Chrac1 (Chromatin accessibility complex protein 1), Mus musculus

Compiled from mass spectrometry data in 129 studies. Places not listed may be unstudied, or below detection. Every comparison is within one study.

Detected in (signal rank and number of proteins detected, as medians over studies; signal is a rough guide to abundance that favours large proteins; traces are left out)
• RAW264.7 cells  rank 1400 of 5700 (2 studies, 880 to 2000)
• J774A.1 cells  rank 1600 of 5900 (1 study)
• round spermatids  rank 1700 of 6100 (2 studies, 1000 to 2300)
• forearm bone  rank 1800 of 6400 (1 study)
• BMA3.1A7 cells  rank 1700 of 5500 (1 study)
• pelvis  rank 1900 of 6100 (1 study)
• Hepa 1-6 cells  rank 1900 of 6100 (2 studies, 680 to 3100)
• ovary  rank 2300 of 7900 (1 study)
• femur  rank 2100 of 6200 (1 study)
• intestinal crypts  rank 1900 of 4100 (1 study)
• CD8+ T cells  rank 2400 of 6600 (9 studies, middle half 2200 to 3000)
• MEF cells  rank 2100 of 5100 (1 study)
• mammary tumor cells  rank 1500 of 2700 (1 study)
• blastocyst  rank 2200 of 5200 (2 studies, 1600 to 2700)
• neural progenitor cells  rank 2400 of 6300 (1 study)
• liver-recruited macrophages  rank 2100 of 4600 (1 study)
• immortalized bone marrow-derived macrophages  rank 1800 of 3500 (3 studies, 1500 to 2000)
• pancreatic cancer cells  rank 2600 of 7100 (1 study)
• testis  rank 2800 of 7800 (4 studies, 1500 to 5000)
• hepatoma cells  rank 3000 of 8600 (1 study)
• T-cell blasts  rank 2100 of 4100 (1 study)
• CD4+ T cells  rank 2500 of 6100 (5 studies, 1900 to 3200)
• spermatogonia  rank 2200 of 4600 (1 study)
• Neuro-2a cells  rank 2800 of 7200 (2 studies)
• pluripotent stem cells  rank 2800 of 7000 (1 study)
• pancreas  rank 3000 of 7900 (1 study)
• microglia  rank 2800 of 6700 (4 studies, 2300 to 5200)
• Th17 cells  rank 1900 of 3100 (1 study)
• γδT17 cells  rank 2800 of 6100 (1 study)
• BV-2 cells  rank 3000 of 7100 (2 studies, 2700 to 3300)
• T cells  rank 3000 of 6800 (2 studies, 2500 to 3600)
• mast cells  rank 3100 of 6600 (1 study)
• small cell lung cancer cells  rank 2900 of 5700 (1 study)
• bone marrow-derived macrophages  rank 3100 of 6300 (4 studies, 2700 to 3400)
• hematopoietic progenitor cells  rank 3200 of 6600 (1 study)
• intestine  rank 3500 of 8000 (1 study)
• NIH-3T3 cells  rank 3300 of 6800 (2 studies, 2100 to 4500)
• alveolar macrophages  rank 2600 of 4000 (1 study)
• peritoneal macrophages  rank 3400 of 6800 (1 study)
• calvaria  rank 2800 of 4600 (1 study)
• neocortex  rank 3000 of 5100 (1 study)
• thymus  rank 3700 of 7900 (2 studies, 3700 to 3800)
• embryonic stem cells  rank 3300 of 6100 (7 studies, 970 to 5000)
• spinal cord stem cell cultures  rank 3800 of 7700 (1 study)
• cultured microglia  rank 3600 of 7000 (1 study)
• retinal progenitor cells  rank 3000 of 4700 (1 study)
• mIMCD-3 cells  rank 3000 of 4700 (1 study)
• preCFU-E bone marrow progenitors  rank 3000 of 4400 (1 study)
• neuroblastoma tumor  rank 4000 of 8200 (2 studies, 3800 to 4300)
• spleen  rank 4000 of 8200 (6 studies, 3000 to 5500)
• IMG microglial cells  rank 4000 of 7700 (2 studies, 3500 to 4400)
• primary myoblasts  rank 3600 of 6000 (1 study)
• LM3 cells  rank 3500 of 5800 (1 study)
• embryonic fibroblasts  rank 3900 of 6900 (6 studies, 2200 to 5300)
• cytotoxic T cells  rank 3800 of 6600 (5 studies, 2700 to 4200)
• blood progenitor cells  rank 4300 of 8300 (1 study)
• natural killer cells  rank 3200 of 4600 (1 study)
• cardiac outflow tract  rank 3800 of 6200 (1 study)
• glomerulus  rank 3800 of 6300 (1 study)
• colon  rank 4500 of 8800 (3 studies, 4400 to 4700)
• spleen B cells  rank 3700 of 5900 (2 studies, 3500 to 3900)
• activated B cells  rank 4300 of 7800 (2 studies, 3600 to 5000)
• skin fibroblasts  rank 3600 of 5400 (1 study)
• iKras PDAC cells  rank 3500 of 5100 (1 study)
• stomach  rank 4400 of 7700 (1 study)
• somites  rank 4500 of 7800 (1 study)
• muscle stem cells  rank 4200 of 6900 (1 study)
• B cells  rank 4200 of 6800 (2 studies, 3600 to 4800)
• posterior presomitic mesoderm  rank 4600 of 7800 (1 study)
• kidney  rank 4400 of 6700 (2 studies, 4100 to 4600)
• anterior presomitic mesoderm  rank 4700 of 7800 (1 study)
• B16-F10 cells  rank 4600 of 7400 (1 study)
• lymph node T cells  rank 4500 of 7000 (1 study)
• gonadal white adipocytes  rank 5100 of 7600 (1 study)
• intestinal epithelial cells  rank 5000 of 7300 (1 study)
• spinal cord macrophages  rank 5700 of 8400 (1 study)

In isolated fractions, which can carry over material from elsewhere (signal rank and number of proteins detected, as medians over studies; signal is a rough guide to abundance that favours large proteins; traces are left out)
• pachytene/diplotene/diakinesis spermatocytes, chromatin  rank 480 of 2000 (1 study)
• small intestinal epithelial cells, cytosol  rank 1200 of 4900 (1 study)
• small intestinal epithelial cells, membranes  rank 1700 of 6400 (1 study)

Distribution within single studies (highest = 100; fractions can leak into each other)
• microglia 100, BV-2 cells 68, cultured microglia 49
• fractions of neural stem cells: nucleus 100, cytosol 37, whole 36

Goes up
• mouse oocytes and preimplantation embryos | 8-cell embryo vs 4-cell embryo | quantified only in 8-cell (n=3)
• primary B cells from mouse lymph nodes | MYCi361 vs untreated, both activated | 1.8× (n=3)
• CD8+ T cells from wild-type mice | CD3/CD28 stimulation for 48 h vs not stimulated, Foxk1 knockout | 1.9× (n=4)
• mouse embryonic fibroblasts and early iPSC colonies during reprogramming with Yamanaka factors | CYLD-deficient vs wild-type, day 3 of reprogramming | 1.6× (n=3)
• mouse embryonic fibroblasts and early iPSC colonies during reprogramming with Yamanaka factors | CYLD-deficient vs wild-type, day 4 of reprogramming | 2.7× (n=3)
• mouse embryonic fibroblasts and early iPSC colonies during reprogramming with Yamanaka factors | day 3 vs day 0 of reprogramming, CYLD-deficient | 1.7× (n=3)
• intestinal epithelial cells isolated from the colon of mice | wild-type Citrobacter rodentium infection vs uninfected | 1.5× (n=2)
• sorted male germ cells from mouse testis | zygotene vs leptotene spermatocytes | 1.7× (n=3)

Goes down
• primary B cells from mouse lymph nodes | activated vs naive | 6.3× (n=3)
• single pre-implantation mouse embryos | mTOR inhibitor (5 days) vs normal E4.5 | 1.9× (n=4)
• membrane fraction of bone marrow cells from INR leukemic mice co-cultured with bone marrow endothelial cells | Compound 27 Elovl1 inhibitor (7 days) vs vehicle | 2.4× (n=3)
• in vitro-differentiated OT-I effector cytotoxic T lymphocytes from mouse splenocytes | actinomycin D vs DMSO in anti-CD3-stimulated cells (4 h) | 1.8× (n=4)
• ZFP143-FKBP knock-in E14 mouse embryonic stem cells | dTAG-V1 (24 h) vs DMSO | 2.2× (n=4)
• mouse EPP2 pancreatic cancer cells with doxycycline-induced Cas9 | Ctu1 knockout vs control, both with 50 nM rapamycin | 2.1× (n=5)
• mouse EPP2 pancreatic cancer cells with doxycycline-induced Cas9 | Elp3 knockout vs control, both with 50 nM rapamycin | 1.8× (n=5)
• mouse EPP2 pancreatic cancer cells with doxycycline-induced Cas9 | 50 nM rapamycin (40 h) vs DMSO in Ctu1 knockout cells | 1.7× (n=5)
• mini-gut organoids grown from mouse Lgr5+ intestinal stem cells in Matrigel | differentiated enterocyte-like state (Wnt inhibition with IWP-2) vs crypt-like state (Wnt stimulation with CHIR99021) | 2× (n=3)
• mini-gut organoids grown in Matrigel from mouse Lgr5+ intestinal stem cells | differentiated (Wnt inhibition, IWP-2) vs crypt-like (Wnt stimulation, CHIR99021) | 1.9× (n=3)
• sorted male germ cells from mouse testis | round spermatids vs late diplotene spermatocytes | 2.4× (n=3)
• back skin of adult mice | zileuton vs vehicle gel, both with imiquimod | 1.6× (n=6)

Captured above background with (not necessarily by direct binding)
• anti-HA pull-downs from mouse B3 pre-B cells | HA-IKZF1 wild-type pull-down vs control cells pull-down | quantified only in IKZF1 wild type (n=3)
• streptavidin pull-downs of biotinylated proteins from S-phase synchronized mouse NIH3T3 cells | POLE3-TurboID pull-down vs control | quantified only in POLE3 (n=2)

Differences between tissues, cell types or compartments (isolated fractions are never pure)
• mouse neural stem cells | nucleus vs whole cell input | 2.8× higher (n=4)
• mouse neural stem cells | nucleus vs cytosol | 2.2× higher (n=4)
• Mus musculus | pDC vs cDC1 | 1.6× lower (n=4)

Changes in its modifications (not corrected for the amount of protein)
• S122 phosphorylation (Q9JKP8): mouse 3T3-L1 adipocytes differentiated in culture | TNF vs untreated, both insulin-stimulated | 1.7× higher (n=4)